## Snap25 (Synaptosomal-associated protein 25) in Drosophila melanogaster

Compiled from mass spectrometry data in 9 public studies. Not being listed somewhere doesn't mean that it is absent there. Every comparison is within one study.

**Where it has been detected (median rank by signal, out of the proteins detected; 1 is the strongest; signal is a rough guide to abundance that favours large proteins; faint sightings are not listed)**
* head	no. 240 of 4600 (4 studies, 200 to 420)
* prepupa	no. 1500 of 6900 (1 study)
* whole body	no. 1200 of 3100 (3 studies, 690 to 2400)
* larva	no. 3500 of 5000 (1 study)

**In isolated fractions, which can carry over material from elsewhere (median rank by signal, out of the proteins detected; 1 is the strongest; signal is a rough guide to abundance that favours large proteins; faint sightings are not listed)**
* brain, mitochondria	no. 340 of 2000 (1 study)

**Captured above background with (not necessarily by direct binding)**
* active TurboID-Rab2 Q65L vs inactive TurboID-Rab2 S20N — streptavidin pull-downs of biotinylated proteins from flies with pan-neuronal expression of TurboID-Rab2 — 2.6x (n=4)